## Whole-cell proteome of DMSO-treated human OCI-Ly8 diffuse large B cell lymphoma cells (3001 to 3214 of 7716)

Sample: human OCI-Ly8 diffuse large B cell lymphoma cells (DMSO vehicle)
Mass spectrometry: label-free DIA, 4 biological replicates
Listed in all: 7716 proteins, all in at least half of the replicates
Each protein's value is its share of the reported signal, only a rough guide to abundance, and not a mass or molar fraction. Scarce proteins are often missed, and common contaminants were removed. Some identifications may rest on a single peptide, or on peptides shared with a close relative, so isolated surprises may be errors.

| symbol | description | amount (ppm) |
| --- | --- | --- |
| HSP90AA4P | Putative heat shock protein HSP 90-alpha A4 | 27 |
| SEH1L | Nucleoporin SEH1 | 27 |
| MICOS10 | MICOS complex subunit MIC10 | 27 |
| CETN2 | Centrin-2 | 27 |
| CRNKL1 | Crooked neck-like protein 1 | 27 |
| GNL1 | Guanine nucleotide-binding protein-like 1 | 27 |
| LRPAP1 | Alpha-2-macroglobulin receptor-associated protein | 27 |
| SOAT1 | Sterol O-acyltransferase 1 | 27 |
| NDFIP2 | NEDD4 family-interacting protein 2 | 26 |
| POLE | DNA polymerase epsilon catalytic subunit A | 26 |
| BLM | RecQ-like DNA helicase BLM | 26 |
| GATB | Glutamyl-tRNA(Gln) amidotransferase subunit B, mitochondrial | 26 |
| GHITM | Growth hormone-inducible transmembrane protein | 26 |
| SEC24D | Protein transport protein Sec24D | 26 |
| EXOSC9 | Exosome complex component RRP45 | 26 |
| GLMN | Glomulin | 26 |
| HLA-DMB | HLA class II histocompatibility antigen, DM beta chain | 26 |
| RBM42 | RNA-binding protein 42 | 26 |
| RFX1 | MHC class II regulatory factor RFX1 | 26 |
| TOP3A | DNA topoisomerase 3-alpha | 26 |
| VPS45 | Vacuolar protein sorting-associated protein 45 | 26 |
| MTPN | Myotrophin | 26 |
| P4HA1 | Prolyl 4-hydroxylase subunit alpha-1 | 26 |
| HIBADH | 3-hydroxyisobutyrate dehydrogenase, mitochondrial | 26 |
| BCL7C | B-cell CLL/lymphoma 7 protein family member C | 26 |
| GEMIN6 | Gem-associated protein 6 | 26 |
| MCAT | Malonyl-CoA-acyl carrier protein transacylase, mitochondrial | 26 |
| RSBN1L | Lysine-specific demethylase RSBN1L | 26 |
| FLYWCH2 | FLYWCH family member 2 | 26 |
| FLAD1 | FAD synthase | 26 |
| NAPG | Gamma-soluble NSF attachment protein | 26 |
| NSUN4 | 5-cytosine rRNA methyltransferase NSUN4 | 26 |
| ARFGAP3 | ADP-ribosylation factor GTPase-activating protein 3 | 26 |
| MED15 | Mediator of RNA polymerase II transcription subunit 15 | 26 |
| HDDC2 | 5'-deoxynucleotidase HDDC2 | 26 |
| DDX41 | Probable ATP-dependent RNA helicase DDX41 | 26 |
| GGPS1 | Geranylgeranyl pyrophosphate synthase | 26 |
| EIF1 | Eukaryotic translation initiation factor 1 | 26 |
| ANKRD13A | Ankyrin repeat domain-containing protein 13A | 26 |
| METTL15 | 12S rRNA N(4)-cytidine methyltransferase METTL15 | 26 |
| DTD1 | D-aminoacyl-tRNA deacylase 1 | 26 |
| CCNA2 | Cyclin-A2 | 26 |
| NUDT15 | Nucleotide triphosphate diphosphatase NUDT15 | 26 |
| HAUS6 | HAUS augmin-like complex subunit 6 | 26 |
| PIGT | GPI-anchor transamidase component PIGT | 26 |
| CLASP2 | CLIP-associating protein 2 | 26 |
| STAT6 | Signal transducer and activator of transcription 6 | 26 |
| ISG20 | Interferon-stimulated gene 20 kDa protein | 26 |
| MIA3 | Transport and Golgi organization protein 1 homolog | 26 |
| LAMTOR5 | Ragulator complex protein LAMTOR5 | 26 |
| GTF3C4 | General transcription factor 3C polypeptide 4 | 26 |
| HS2ST1 | Heparan sulfate 2-O-sulfotransferase 1 | 26 |
| GIT1 | ARF GTPase-activating protein GIT1 | 26 |
| IMP3 | U3 small nucleolar ribonucleoprotein protein IMP3 | 26 |
| MT-ND4 | NADH-ubiquinone oxidoreductase chain 4 | 26 |
| CNOT9 | CCR4-NOT transcription complex subunit 9 | 26 |
| PPP2R5C | Serine/threonine-protein phosphatase 2A 56 kDa regulatory subunit gamma isoform | 26 |
| PRKRA | Interferon-inducible double-stranded RNA-dependent protein kinase activator A | 26 |
| UNC13D | Protein unc-13 homolog D | 26 |
| EMC2 | ER membrane protein complex subunit 2 | 26 |
| IGBP1 | Immunoglobulin-binding protein 1 | 26 |
| CCDC12 | Coiled-coil domain-containing protein 12 | 26 |
| SLC4A2 | Anion exchange protein 2 | 26 |
| ATP2B1 | Plasma membrane calcium-transporting ATPase 1 | 26 |
| ARMC1 | Armadillo repeat-containing protein 1 | 26 |
| LARS2 | Leucine--tRNA ligase, mitochondrial | 25 |
| HGH1 | Protein HGH1 homolog | 25 |
| SMC5 | Structural maintenance of chromosomes protein 5 | 25 |
| ACTR8 | Actin-related protein 8 | 25 |
| MRPS24 | Small ribosomal subunit protein uS3m | 25 |
| NDC1 | Nucleoporin NDC1 | 25 |
| CHEK2 | Serine/threonine-protein kinase Chk2 | 25 |
| NAGK | N-acetyl-D-glucosamine kinase | 25 |
| SAP30BP | SAP30-binding protein | 25 |
| TRIM21 | E3 ubiquitin-protein ligase TRIM21 | 25 |
| POM121 | Nuclear envelope pore membrane protein POM 121 | 25 |
| FIS1 | Mitochondrial fission 1 protein | 25 |
| BAZ1A | Bromodomain adjacent to zinc finger domain protein 1A | 25 |
| RASSF2 | Ras association domain-containing protein 2 | 25 |
| GALNT7 | N-acetylgalactosaminyltransferase 7 | 25 |
| GTPBP1 | GTP-binding protein 1 | 25 |
| MFN2 | Mitofusin-2 | 25 |
| PJA2 | E3 ubiquitin-protein ligase Praja-2 | 25 |
| GET4 | Golgi to ER traffic protein 4 homolog | 25 |
| CLPTM1L | Lipid scramblase CLPTM1L | 25 |
| UBFD1 | Ubiquitin domain-containing protein UBFD1 | 25 |
| IGHD | Immunoglobulin heavy constant delta | 25 |
| PARVB | Beta-parvin | 25 |
| TRIM44 | Tripartite motif-containing protein 44 | 25 |
| MED18 | Mediator of RNA polymerase II transcription subunit 18 | 25 |
| PRKCA | Protein kinase C alpha type | 25 |
| MRPS21 | Small ribosomal subunit protein bS21m | 25 |
| LAGE3 | EKC/KEOPS complex subunit LAGE3 | 25 |
| NUDT2 | Bis(5'-nucleosyl)-tetraphosphatase [asymmetrical] | 25 |
| CPNE1 | Copine-1 | 25 |
| FAIM | Fas apoptotic inhibitory molecule 1 | 25 |
| POLR2J/POLR2J2/POLR2J3 | DNA-directed RNA polymerase II subunit RPB11-a | 25 |
| BAG3 | BAG family molecular chaperone regulator 3 | 25 |
| GSK3A | Glycogen synthase kinase-3 alpha | 25 |
| MACROD1 | ADP-ribose glycohydrolase MACROD1 | 25 |
| SPTY2D1 | Protein SPT2 homolog | 25 |
| CNTRL | Centriolin | 25 |
| ANKRD44 | Serine/threonine-protein phosphatase 6 regulatory ankyrin repeat subunit B | 25 |
| USP13 | Ubiquitin carboxyl-terminal hydrolase 13 | 25 |
| ARL2BP | ADP-ribosylation factor-like protein 2-binding protein | 25 |
| TIA1 | Cytotoxic granule associated RNA binding protein TIA1 | 25 |
| MRPL23 | Large ribosomal subunit protein uL23m | 25 |
| DAD1 | Dolichyl-diphosphooligosaccharide--protein glycosyltransferase subunit DAD1 | 25 |
| ELP1 | Elongator complex protein 1 | 25 |
| EXOC5 | Exocyst complex component 5 | 25 |
| SLC43A1 | Large neutral amino acids transporter small subunit 3 | 25 |
| CHMP1B | Charged multivesicular body protein 1b | 25 |
| ELOVL1 | Very long chain fatty acid elongase 1 | 25 |
| ARMT1 | Damage-control phosphatase ARMT1 | 25 |
| RINT1 | RAD50-interacting protein 1 | 25 |
| MED20 | Mediator of RNA polymerase II transcription subunit 20 | 25 |
| WDR75 | WD repeat-containing protein 75 | 25 |
| POLR3C | DNA-directed RNA polymerase III subunit RPC3 | 25 |
| ABHD11 | sn-1-specific diacylglycerol lipase ABHD11 | 25 |
| UBE2E2 | Ubiquitin-conjugating enzyme E2 E2 | 25 |
| SCPEP1 | Retinoid-inducible serine carboxypeptidase | 25 |
| XPO6 | Exportin-6 | 25 |
| HLA-H | Putative HLA class I histocompatibility antigen, alpha chain H | 25 |
| KIF23 | Kinesin-like protein KIF23 | 25 |
| RBBP5 | Retinoblastoma-binding protein 5 | 25 |
| UBE4A | Ubiquitin conjugation factor E4 A | 25 |
| CGAS | Cyclic GMP-AMP synthase | 24 |
| ERAL1 | GTPase Era, mitochondrial | 24 |
| CYRIA | CYFIP-related Rac1 interactor A | 24 |
| COX7A2L | Cytochrome c oxidase subunit 7A2-like, mitochondrial | 24 |
| GINS3 | DNA replication complex GINS protein PSF3 | 24 |
| NFYB | Nuclear transcription factor Y subunit beta | 24 |
| ZC3HC1 | Zinc finger C3HC-type protein 1 | 24 |
| MRPL50 | Large ribosomal subunit protein mL50 | 24 |
| GPAA1 | GPI-anchor transamidase component GPAA1 | 24 |
| ZHX2 | Zinc fingers and homeoboxes protein 2 | 24 |
| HERC4 | Probable E3 ubiquitin-protein ligase HERC4 | 24 |
| ANKZF1 | tRNA endonuclease ANKZF1 | 24 |
| PTK2B | Protein-tyrosine kinase 2-beta | 24 |
| RNF181 | E3 ubiquitin-protein ligase RNF181 | 24 |
| URGCP | Up-regulator of cell proliferation | 24 |
| PHF8 | Histone lysine demethylase PHF8 | 24 |
| SLC25A20 | Mitochondrial carnitine/acylcarnitine carrier protein | 24 |
| ARL2 | ADP-ribosylation factor-like protein 2 | 24 |
| ORAI2 | Protein orai-2 | 24 |
| MIEF1 | Mitochondrial dynamics protein MIEF1 | 24 |
| KIF20A | Kinesin-like protein KIF20A | 24 |
| IFITM1/IFITM3/IFITM2 | Interferon-induced transmembrane protein 1 | 24 |
| PAPOLG | Poly(A) polymerase gamma | 24 |
| SPEN | Msx2-interacting protein | 24 |
| MTERF3 | Transcription termination factor 3, mitochondrial | 24 |
| WAPL | Wings apart-like protein homolog | 24 |
| POP4 | Ribonuclease P protein subunit p29 | 24 |
| TSSC4 | U5 small nuclear ribonucleoprotein TSSC4 | 24 |
| TIMMDC1 | Complex I assembly factor TIMMDC1, mitochondrial | 24 |
| SAP30 | Histone deacetylase complex subunit SAP30 | 24 |
| MTHFR | Methylenetetrahydrofolate reductase (NADPH) | 24 |
| HIKESHI | Protein Hikeshi | 24 |
| TUT1 | Speckle targeted PIP5K1A-regulated poly(A) polymerase | 24 |
| SLC35A3 | UDP-N-acetylglucosamine transporter | 24 |
| COQ5 | 2-methoxy-6-polyprenyl-1,4-benzoquinol methylase, mitochondrial | 24 |
| FPGS | Folylpolyglutamate synthase, mitochondrial | 24 |
| BOLA3 | BolA-like protein 3 | 24 |
| AKR7A2 | Aflatoxin B1 aldehyde reductase member 2 | 24 |
| UTP11 | Probable U3 small nucleolar RNA-associated protein 11 | 24 |
| PBK | Lymphokine-activated killer T-cell-originated protein kinase | 24 |
| ATP6V1H | V-type proton ATPase subunit H | 24 |
| ALG5 | Dolichyl-phosphate beta-glucosyltransferase | 24 |
| AAMDC | Mth938 domain-containing protein | 24 |
| SUZ12 | Polycomb protein SUZ12 | 24 |
| NPLOC4 | Nuclear protein localization protein 4 homolog | 24 |
| LSM14B | Protein LSM14 homolog B | 24 |
| FHOD1 | FH1/FH2 domain-containing protein 1 | 24 |
| CFL2 | Cofilin-2 | 24 |
| GTF2H3 | General transcription factor IIH subunit 3 | 24 |
| NSUN5 | 28S rRNA (cytosine-C(5))-methyltransferase | 24 |
| PELO | Protein pelota homolog | 24 |
| ELP3 | Elongator complex protein 3 | 24 |
| DCP1A | mRNA-decapping enzyme 1A | 24 |
| TEX264 | Testis-expressed protein 264 | 24 |
| DDX31 | ATP-dependent DNA helicase DDX31 | 24 |
| RP2 | Protein XRP2 | 24 |
| ARAP1 | Arf-GAP with Rho-GAP domain, ANK repeat and PH domain-containing protein 1 | 24 |
| USP36 | Ubiquitin carboxyl-terminal hydrolase 36 | 24 |
| MSI2 | RNA-binding protein Musashi homolog 2 | 24 |
| PAPOLA | Poly(A) polymerase alpha | 24 |
| RRAGC | Ras-related GTP-binding protein C | 24 |
| SCYL1 | N-terminal kinase-like protein | 24 |
| FAR1 | Fatty acyl-CoA reductase 1 | 24 |
| ANLN | Anillin | 24 |
| LGALS3BP | Galectin-3-binding protein | 24 |
| CPSF2 | Cleavage and polyadenylation specificity factor subunit 2 | 24 |
| RABGGTB | Geranylgeranyl transferase type-2 subunit beta | 24 |
| ANAPC5 | Anaphase-promoting complex subunit 5 | 24 |
| WDR74 | WD repeat-containing protein 74 | 24 |
| RPRD1A | Regulation of nuclear pre-mRNA domain-containing protein 1A | 24 |
| OAS1 | 2'-5'-oligoadenylate synthase 1 | 24 |
| PAG1 | Phosphoprotein associated with glycosphingolipid-enriched microdomains 1 | 24 |
| FASTKD5 | FAST kinase domain-containing protein 5, mitochondrial | 24 |
| PLOD1 | Procollagen-lysine,2-oxoglutarate 5-dioxygenase 1 | 24 |
| ALDH6A1 | Methylmalonate-semialdehyde/malonate-semialdehyde dehydrogenase [acylating], mitochondrial | 24 |
| WARS2 | Tryptophan--tRNA ligase, mitochondrial | 24 |
| SRA1 | Steroid receptor RNA activator 1 | 24 |
| TOE1 | Target of EGR1 protein 1 | 24 |
| SDF2 | Stromal cell-derived factor 2 | 24 |
| EXOC8 | Exocyst complex component 8 | 24 |
| COG4 | Conserved oligomeric Golgi complex subunit 4 | 24 |
| SLC38A1 | Sodium-coupled neutral amino acid symporter 1 | 24 |
| TUBGCP3 | Gamma-tubulin complex component 3 | 24 |
| CNOT11 | CCR4-NOT transcription complex subunit 11 | 23 |
| TM7SF2 | Delta(14)-sterol reductase TM7SF2 | 23 |
| RAB2B | Ras-related protein Rab-2B | 23 |
| SDE2 | Splicing regulator SDE2 | 23 |
| HMGCL | Hydroxymethylglutaryl-CoA lyase, mitochondrial | 23 |